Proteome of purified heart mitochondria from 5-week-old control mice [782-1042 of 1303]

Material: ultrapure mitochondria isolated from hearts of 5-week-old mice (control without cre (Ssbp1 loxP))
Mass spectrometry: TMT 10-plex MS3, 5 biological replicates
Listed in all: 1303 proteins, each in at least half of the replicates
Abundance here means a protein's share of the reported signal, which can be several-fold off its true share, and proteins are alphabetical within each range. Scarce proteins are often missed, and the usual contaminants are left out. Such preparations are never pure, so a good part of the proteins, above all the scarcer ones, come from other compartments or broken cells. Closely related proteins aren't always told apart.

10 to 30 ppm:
symbol,accession,protein
Acsl6,Q91WC3,Long-chain-fatty-acid--CoA ligase 6
Actg1/Actb,P63260,"Actin, cytoplasmic 2"
Actn4,P57780,Alpha-actinin-4
Adck1,Q9D0L4,AarF domain-containing protein kinase 1
Adss1,P28650,Adenylosuccinate synthetase isozyme 1
Aldh18a1,Q9Z110,Delta-1-pyrroline-5-carboxylate synthase
Aldh9a1,Q9JLJ2,4-trimethylaminobutyraldehyde dehydrogenase
Anxa11,P97384,Annexin A11
Anxa5,P48036,Annexin A5
Anxa7,Q07076,Annexin A7
Apoa1,Q00623,Apolipoprotein A-I
Apoe,P08226,Apolipoprotein E
Arpc5l,Q9D898,Actin-related protein 2/3 complex subunit 5-like protein
Arpp19/Ensa,P56212,cAMP-regulated phosphoprotein 19
Bcs1l,Q9CZP5,Mitochondrial chaperone BCS1
Bsg,P18572,Basigin
Btf3,Q64152,Transcription factor BTF3
Calu,O35887,Calumenin
Casq2,O09161,Calsequestrin-2
Cast,P51125,Calpastatin
Cat,P24270,Catalase
Ccdc127,Q3TC33,Coiled-coil domain-containing protein 127
Cct8,P42932,T-complex protein 1 subunit theta
Cd36,Q08857,Platelet glycoprotein 4
Cdh13,Q9WTR5,Cadherin-13
Cfl1/Cfl2,P18760,Cofilin-1
Chchd5,Q9CQP3,Coiled-coil-helix-coiled-coil-helix domain-containing protein 5
COA4,Q8BT51,"Cytochrome c oxidase assembly factor 4 homolog, mitochondrial"
Col6a1,Q04857,Collagen alpha-1(VI) chain
Coq4,Q8BGB8,"Ubiquinone biosynthesis protein COQ4 homolog, mitochondrial"
Cox10,Q8CFY5,"Protoheme IX farnesyltransferase, mitochondrial"
Cox16,Q9CR63,"Cytochrome c oxidase assembly protein COX16 homolog, mitochondrial"
Cox6a1,P43024,"Cytochrome c oxidase subunit 6A1, mitochondrial"
Cpt1a,P97742,"Carnitine O-palmitoyltransferase 1, liver isoform"
Cstb,Q62426,Cystatin-B
Dars2,Q8BIP0,"Aspartate--tRNA ligase, mitochondrial"
Dhrs1,Q99L04,Dehydrogenase/reductase SDR family member 1
Diablo,Q9JIQ3,Diablo IAP-binding mitochondrial protein
Dmac2l,Q9CRA7,"ATP synthase subunit s, mitochondrial"
Dmd,P11531,Dystrophin
Dnlz,Q9D113,DNL-type zinc finger protein
Dnpep,Q9Z2W0,Aspartyl aminopeptidase
Dpysl3,Q62188,Dihydropyrimidinase-related protein 3
Dync1h1,Q9JHU4,Cytoplasmic dynein 1 heavy chain 1
Dync1li1,Q8R1Q8,Cytoplasmic dynein 1 light intermediate chain 1
Eef1b,O70251,Elongation factor 1-beta
Eef2,P58252,Elongation factor 2
Eif4g1,Q6NZJ6,Eukaryotic translation initiation factor 4 gamma 1
Eno1,P17182,Alpha-enolase
Eprs1,Q8CGC7,Bifunctional glutamate/proline--tRNA ligase
Eral1,Q9CZU4,"GTPase Era, mitochondrial"
Exog,Q8C163,"Nuclease EXOG, mitochondrial"
Fastkd2,Q922E6,"FAST kinase domain-containing protein 2, mitochondrial"
Fgb,Q8K0E8,Fibrinogen beta chain
Fis1,Q9CQ92,Mitochondrial fission 1 protein
Fkbp3,Q62446,Peptidyl-prolyl cis-trans isomerase FKBP3
Gars1,Q9CZD3,Glycine--tRNA ligase
Gcat,O88986,"2-amino-3-ketobutyrate coenzyme A ligase, mitochondrial"
Gfer,P56213,FAD-linked sulfhydryl oxidase ALR
Ghitm,Q91VC9,Growth hormone-inducible transmembrane protein
Gls,D3Z7P3,"Glutaminase kidney isoform, mitochondrial"
Gm55359,A0A2I3BQS8,"Predicted gene, 55359"
Gnai2/Gnat1/Gnai3/…,P08752,Guanine nucleotide-binding protein G(i) subunit alpha-2
Gstz1,Q9WVL0,Maleylacetoacetate isomerase
Guk1,Q64520,Guanylate kinase
Hddc2,Q3SXD3,5'-deoxynucleotidase HDDC2
Hdhd5,Q91WM2,Haloacid dehalogenase-like hydrolase domain-containing 5
Hnrnpl,Q8R081,Heterogeneous nuclear ribonucleoprotein L
Hpdl,Q8K248,4-hydroxyphenylpyruvate dioxygenase-like protein
Hrc,G5E8J6,Histidine rich calcium binding protein
Hspb6,Q5EBG6,Heat shock protein beta-6
Htatip2,Q9Z2G9,Protein HTATIP2
Idi1,P58044,Isopentenyl-diphosphate Delta-isomerase 1
Immp1l,Q9CQU8,Mitochondrial inner membrane protease subunit 1
Immp2l,Q8BPT6,Mitochondrial inner membrane protease subunit 2
Irgm1,Q60766,Immunity-related GTPase family M protein 1
Kars1,Q99MN1,Lysine--tRNA ligase
Kifc3,O35231,Kinesin-like protein KIFC3
Lamb1,P02469,Laminin subunit beta-1
Lmnb1,P14733,Lamin-B1
Lpp,Q8BFW7,Lipoma-preferred partner homolog
Macf1,Q9QXZ0,"Microtubule-actin cross-linking factor 1, isoforms 1/2/3/4"
Maip1,Q8BHE8,"m-AAA protease-interacting protein 1, mitochondrial"
Marchf5,Q3KNM2,E3 ubiquitin-protein ligase MARCHF5
Mcl1,P97287,Induced myeloid leukemia cell differentiation protein Mcl-1 homolog
Mcu,Q3UMR5,"Calcium uniporter protein, mitochondrial"
Mdh1,P14152,"Malate dehydrogenase, cytoplasmic"
Micu1,Q8VCX5,"Calcium uptake protein 1, mitochondrial"
Mipep,A6H611,Mitochondrial intermediate peptidase
Mrm1,Q99J25,"rRNA methyltransferase 1, mitochondrial"
Mrpl10,Q3TBW2,Large ribosomal subunit protein uL10m
Mrpl32,Q9DCI9,Large ribosomal subunit protein bL32m
Mtarc2,Q922Q1,Mitochondrial amidoxime reducing component 2
Mtch1,Q791T5,Mitochondrial carrier homolog 1
Mterf4,Q8BVN4,"Transcription termination factor 4, mitochondrial"
Mtfmt,Q9D799,"Methionyl-tRNA formyltransferase, mitochondrial"
Mthfd2,P18155,"Bifunctional methylenetetrahydrofolate dehydrogenase/cyclohydrolase, mitochondrial"
Mthfs,Q9D110,5-formyltetrahydrofolate cyclo-ligase
Mtnd4,P03911,NADH-ubiquinone oxidoreductase chain 4
Mtrf1l,Q8BJU9,"Peptide chain release factor 1-like, mitochondrial"
Mtx1,P47802,Metaxin-1
Mtx2,O88441,Metaxin-2
Mul1,Q8VCM5,Mitochondrial ubiquitin ligase activator of NFKB 1
Mvp,Q9EQK5,Major vault protein
Myh11,O08638,Myosin-11
Myh8,P13542,Myosin-8
Myzap,Q3UIJ9,Myocardial zonula adherens protein
Nap1l4/Nap1l1,Q78ZA7,Nucleosome assembly protein 1-like 4
Naxd,Q9CZ42,ATP-dependent (S)-NAD(P)H-hydrate dehydratase
Ncl,P09405,Nucleolin
Ndufa3,Q9CQ91,NADH dehydrogenase [ubiquinone] 1 alpha subcomplex subunit 3
Ndufaf8,A2AMZ4,NADH dehydrogenase [ubiquinone] 1 alpha subcomplex assembly factor 8
Ngrn,Q99KS2,Neugrin
Nid1,P10493,Nidogen-1
Nln,Q91YP2,"Neurolysin, mitochondrial"
Nme4,Q9WV84,"Nucleoside diphosphate kinase, mitochondrial"
Nmt1,O70310,Glycylpeptide N-tetradecanoyltransferase 1
Noa1,Q9JJG9,Nitric oxide-associated protein 1
Npepps,Q11011,Puromycin-sensitive aminopeptidase
Nqo1,Q64669,NAD(P)H dehydrogenase [quinone] 1
Nrap,Q80XB4,Nebulin-related-anchoring protein
Nudc,O35685,Nuclear migration protein nudC
Nudt2,P56380,Bis(5'-nucleosyl)-tetraphosphatase [asymmetrical]
Pa2g4,P50580,Proliferation-associated protein 2G4
Pacsin2,Q9WVE8,Protein kinase C and casein kinase substrate in neurons protein 2
Paics,Q9DCL9,Bifunctional phosphoribosylaminoimidazole carboxylase/phosphoribosylaminoimidazole succinocarboxamide synthetase
Pak2,Q8CIN4,Serine/threonine-protein kinase PAK 2
Pcbp1,P60335,Poly(rC)-binding protein 1
Pde12,Q3TIU4,"2',5'-phosphodiesterase 12"
Pdia4,P08003,Protein disulfide-isomerase A4
Pdia6,Q922R8,Protein disulfide-isomerase A6
Pdk3,Q922H2,"[Pyruvate dehydrogenase (acetyl-transferring)] kinase isozyme 3, mitochondrial"
Pdk4,O70571,"[Pyruvate dehydrogenase (acetyl-transferring)] kinase isozyme 4, mitochondrial"
Pdp2,Q504M2,"[Pyruvate dehydrogenase [acetyl-transferring]]-phosphatase 2, mitochondrial"
Pdss2,Q33DR3,All trans-polyprenyl-diphosphate synthase PDSS2
Pebp1,P70296,Phosphatidylethanolamine-binding protein 1
Pet100,P0DJE0,"Protein PET100 homolog, mitochondrial"
Pf4,Q9Z126,Platelet factor 4
Pgk1,P09411,Phosphoglycerate kinase 1
Phpt1,Q9DAK9,14 kDa phosphohistidine phosphatase
Pkm,P52480,Pyruvate kinase PKM
Pkp2,Q9CQ73,Plakophilin-2
Ppib,P24369,Peptidyl-prolyl cis-trans isomerase B
Ppm1k,Q8BXN7,Protein phosphatase Mn(2+)-dependent 1K
Prelp,Q9JK53,Prolargin
Prkcsh,O08795,Glucosidase 2 subunit beta
Prxl2a,Q9CYH2,Peroxiredoxin-like 2A
Ptcd2,Q8R3K3,"Pentatricopeptide repeat-containing protein 2, mitochondrial"
Ptms,Q9D0J8,Parathymosin
Ptpmt1,Q66GT5,Phosphatidylglycerophosphatase and protein-tyrosine phosphatase 1
Ptrh1,Q8BW00,Probable peptidyl-tRNA hydrolase
Ptrh2,Q8R2Y8,"Peptidyl-tRNA hydrolase 2, mitochondrial"
Pycr1,Q922W5,"Pyrroline-5-carboxylate reductase 1, mitochondrial"
Q8VE95,Q8VE95,UPF0598 protein C8orf82 homolog
Rab14,Q91V41,Ras-related protein Rab-14
Rab5c,P35278,Ras-related protein Rab-5C
Rab6a,P35279,Ras-related protein Rab-6A
Rab8a,P55258,Ras-related protein Rab-8A
Ran,P62827,GTP-binding nuclear protein Ran
Rbpms,Q9WVB0,RNA-binding protein with multiple splicing
Rhog,P84096,Rho-related GTP-binding protein RhoG
Rhot2,Q8JZN7,Mitochondrial Rho GTPase 2
Rida,P52760,2-iminobutanoate/2-iminopropanoate deaminase
Rmdn3,Q3UJU9,Regulator of microtubule dynamics protein 3
Romo1,P60603,Reactive oxygen species modulator 1
Rpl10,Q6ZWV3,Large ribosomal subunit protein uL16
Rpl10a,P53026,Large ribosomal subunit protein uL1
Rpl13a,P19253,Large ribosomal subunit protein uL13
Rpl17,Q9CPR4,Large ribosomal subunit protein uL22
Rpl19,P84099,Large ribosomal subunit protein eL19
Rpl38,Q9JJI8,Large ribosomal subunit protein eL38
Rpl5,P47962,Large ribosomal subunit protein uL18
Rps10,P63325,Small ribosomal subunit protein eS10
Rps12,P63323,Small ribosomal subunit protein eS12
Rps2,P25444,Small ribosomal subunit protein uS5
Rps20,P60867,Small ribosomal subunit protein uS10
Rps23,P62267,Small ribosomal subunit protein uS12
Rps25,P62852,Small ribosomal subunit protein eS25
Rps28,P62858,Small ribosomal subunit protein eS28
Rps3,P62908,Small ribosomal subunit protein uS3
Rps3a,P97351,Small ribosomal subunit protein eS1
Rps4x,P62702,Small ribosomal subunit protein eS4
Rps7,P62082,Small ribosomal subunit protein eS7
Rps9,Q6ZWN5,Small ribosomal subunit protein uS4
Rpusd4,Q9CWX4,"Pseudouridylate synthase RPUSD4, mitochondrial"
Sco2,Q8VCL2,"Protein SCO2 homolog, mitochondrial"
Sdhaf3,Q8BQU3,"Succinate dehydrogenase assembly factor 3, mitochondrial"
Sdhd,Q9CXV1,"Succinate dehydrogenase [ubiquinone] cytochrome b small subunit, mitochondrial"
Septin7,O55131,Septin-7
Serbp1,Q9CY58,SERPINE1 mRNA-binding protein 1
Serpina3k,A0A0R4J0I1,"Serine (or cysteine) peptidase inhibitor, clade A, member 3K"
Sirt3,Q8R104,NAD-dependent protein deacetylase sirtuin-3
Sirt4,Q8R216,"NAD-dependent protein lipoamidase sirtuin-4, mitochondrial"
Slc25a19,Q9DAM5,Mitochondrial thiamine pyrophosphate carrier
Slc25a24,Q8BMD8,Mitochondrial adenyl nucleotide antiporter SLC25A24
Slc25a34,A2ADF7,Solute carrier family 25 member 34
Slc27a1,Q60714,Long-chain fatty acid transport protein 1
Slk,O54988,STE20-like serine/threonine-protein kinase
Smpx,Q9DC77,Small muscular protein
Snapc4,Q8BP86,snRNA-activating protein complex subunit 4
Snd1,Q78PY7,Staphylococcal nuclease domain-containing protein 1
Snrpb/Snrpn,P27048,Small nuclear ribonucleoprotein-associated protein B
Snx12,O70493,Sorting nexin-12
Snx3,O70492,Sorting nexin-3
Speg,Q62407,Striated muscle-specific serine/threonine-protein kinase
Sptbn1,Q62261,"Spectrin beta chain, non-erythrocytic 1"
St13,Q99L47,Hsc70-interacting protein
Stbd1,Q8C7E7,Starch-binding domain-containing protein 1
Stip1,Q60864,Stress-induced-phosphoprotein 1
Synpo2l,Q8BWB1,Synaptopodin 2-like protein
Tagln2,Q9WVA4,Transgelin-2
TCAIM,Q66JZ4,"T-cell activation inhibitor, mitochondrial"
Tdrkh,Q80VL1,Tudor and KH domain-containing protein
Tfb1m,Q8JZM0,"Dimethyladenosine transferase 1, mitochondrial"
Thbs1,P35441,Thrombospondin-1
Thnsl1,Q8BH55,Threonine synthase-like 1
Timm17b,Q9Z0V7,Mitochondrial import inner membrane translocase subunit Tim17-B
Tkt,P40142,Transketolase
Tmem126a,Q9D8Y1,Transmembrane protein 126A
Tmem223,Q9CQE2,Transmembrane protein 223
Tmem65,Q4VAE3,Transmembrane protein 65
Tns1,E9Q0S6,Tensin-1
Tpm3,D3Z6I8,"Tropomyosin 3, gamma"
Triap1,Q9D8Z2,TP53-regulated inhibitor of apoptosis 1
Ttr,P07309,Transthyretin
Tubb4b/Tubb4a,P68372,Tubulin beta-4B chain
Tubb5/Tubb2b,P99024,Tubulin beta-5 chain
Txlnb,Q8VBT1,Beta-taxilin
Txn,P10639,Thioredoxin
Txn2,P97493,"Thioredoxin, mitochondrial"
Unc45b,Q8CGY6,Protein unc-45 homolog B
Uqcc4,Q6RUT7,Ubiquinol-cytochrome c reductase complex assembly factor 4
Uqcc5,Q8C1Q6,Ubiquinol-cytochrome c reductase complex assembly factor 5
Vapa,Q9WV55,Vesicle-associated membrane protein-associated protein A
Vars1,Q9Z1Q9,Valine--tRNA ligase
Xpnpep3,B7ZMP1,Xaa-Pro aminopeptidase 3

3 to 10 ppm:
symbol,accession,protein
Ank3,G5E8K5,Ankyrin-3
Ccs,Q9WU84,Copper chaperone for superoxide dismutase
Clip1,Q922J3,CAP-Gly domain-containing linker protein 1
Col6a2,Q02788,Collagen alpha-2(VI) chain
Dmac2,Q9D7K5,Distal membrane-arm assembly complex protein 2
Dnm2,P39054,Dynamin-2
Eef1g,Q9D8N0,Elongation factor 1-gamma
Grpel2,O88396,"GrpE protein homolog 2, mitochondrial"
Higd1a,Q9JLR9,"HIG1 domain family member 1A, mitochondrial"
Hnrnpa1,P49312,Heterogeneous nuclear ribonucleoprotein A1
Mars2,Q499X9,"Methionine--tRNA ligase, mitochondrial"
Mtx3,D3YTP3,Metaxin
Naxe,Q8K4Z3,NAD(P)H-hydrate epimerase
Pdcd6ip,Q9WU78,Programmed cell death 6-interacting protein
Pnpo,Q91XF0,Pyridoxine-5'-phosphate oxidase
Ptcd1,Q8C2E4,"Pentatricopeptide repeat-containing protein 1, mitochondrial"
Purb,O35295,Transcriptional regulator protein Pur-beta
Rpl32/Rpl32-ps,P62911,Large ribosomal subunit protein eL32
Rpl36a,P83882,Large ribosomal subunit protein eL42
Rpl37a,P61514,Large ribosomal subunit protein eL43
Rpn2,Q9DBG6,Dolichyl-diphosphooligosaccharide--protein glycosyltransferase subunit 2
Snap29,Q9ERB0,Synaptosomal-associated protein 29
Sorbs1,Q62417,Sorbin and SH3 domain-containing protein 1
Timm17a,Q9Z0V8,Mitochondrial import inner membrane translocase subunit Tim17-A
Ube2n,P61089,Ubiquitin-conjugating enzyme E2 N